MPH1, ATP-dependent DNA helicase MPH1 in Saccharomyces cerevisiae

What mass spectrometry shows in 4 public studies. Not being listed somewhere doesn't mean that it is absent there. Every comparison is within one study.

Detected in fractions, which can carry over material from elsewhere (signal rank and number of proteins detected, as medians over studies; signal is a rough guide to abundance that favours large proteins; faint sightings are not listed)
* cultured cells, chromatin | rank 630 of 4600 (1 study)

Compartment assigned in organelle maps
* nucleus | yeast cells

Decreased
* Zeocin vs untreated, in wild-type cells, in chromatin fraction of alpha-factor G1-arrested Saccharomyces cerevisiae cells: 1.4× (n=3)

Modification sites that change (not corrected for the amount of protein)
* S819 phosphorylation (P40562): rapamycin for 1 h vs untreated, in npr1 deletion cells, in Saccharomyces cerevisiae cells grown in synthetic dextrose complete medium: 1.9× higher (n=3)